OPY2 (Protein OPY2), Saccharomyces cerevisiae

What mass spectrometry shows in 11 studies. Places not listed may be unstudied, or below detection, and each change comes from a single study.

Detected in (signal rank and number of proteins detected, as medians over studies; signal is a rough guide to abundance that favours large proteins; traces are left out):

- cultured cells	#2200 of 3500 (5 studies, 1600 to 2500)

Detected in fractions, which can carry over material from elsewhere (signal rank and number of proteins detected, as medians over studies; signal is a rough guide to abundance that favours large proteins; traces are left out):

- cultured cells, ER membranes, Rtn1 immunoisolation	#380 of 2300 (1 study)
- cultured cells, ER membranes, Elo3 immunoisolation	#400 of 2100 (1 study)

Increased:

- tunicamycin (4 h) vs untreated, in rpn4 deletion cells [wild-type Saccharomyces cerevisiae cells grown in SCD medium]: 2.1-fold (n=4)
- 8 mM DTT (2 h) vs untreated [whole-cell homogenate of Saccharomyces cerevisiae (strain SSY122) cells grown in SCD medium]: 3.3-fold (n=3)
- 2 ug/ml tunicamycin (3 h) vs untreated [whole-cell homogenate of Saccharomyces cerevisiae (strain SSY122) cells grown in SCD medium]: 3.1-fold (n=3)

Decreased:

- Zeocin vs untreated, in arp8 deletion cells [whole-cell extract of alpha-factor G1-arrested Saccharomyces cerevisiae cells]: 1.4-fold (n=3)
- 2 h glycerol at 37°C vs glucose, wild type [Saccharomyces cerevisiae BY4741 cells]: 3.9-fold (n=4)

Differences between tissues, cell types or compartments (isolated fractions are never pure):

- Elo3-isolated ER membranes vs whole cell lysate [Saccharomyces cerevisiae cells expressing Elo3 bait grown in SCD complete medium]: 13-fold higher (n=3)
- Rtn1-isolated ER membranes vs whole cell lysate [Saccharomyces cerevisiae cells expressing Rtn1 bait grown in SCD complete medium]: 14-fold higher (n=3)

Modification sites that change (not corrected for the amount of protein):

- S285 phosphorylation (Q06810): starvation vs exponential growth [Saccharomyces cerevisiae BY4741 cells]: 2-fold lower (n=2)